**WNT4, Protein Wnt-4, Homo sapiens**

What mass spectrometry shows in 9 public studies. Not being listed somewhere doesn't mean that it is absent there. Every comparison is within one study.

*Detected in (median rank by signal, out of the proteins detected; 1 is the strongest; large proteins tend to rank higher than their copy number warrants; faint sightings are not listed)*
  germinal vesicle oocytes: no. 1900 of 6000 (1 study)
  pancreatic neuroendocrine neoplasm: no. 2500 of 7000 (1 study)
  iPSC-derived dopaminergic neurons: no. 2800 of 8800 (1 study)
  kidney organoids: no. 2700 of 4200 (1 study)
  iPSC-derived neural cells: no. 5600 of 8300 (1 study)

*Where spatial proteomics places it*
  nucleus (UniProt gives secreted and extracellular space): NCI-H1568 cells

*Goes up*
  14 days of differentiation (PBS) vs undifferentiated — human neural stem cells differentiated in culture for 14 days vs human neural stem cells in culture — 2.5-fold (n=3)
  day 17 of differentiation vs day 0 — human induced pluripotent stem cells differentiated into keratinocytes in culture — quantified only in Day 17 (n=5)

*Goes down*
  large cell carcinoma vs adenocarcinoma — early-stage non-small cell lung cancer tumours — 1.8-fold (n=22)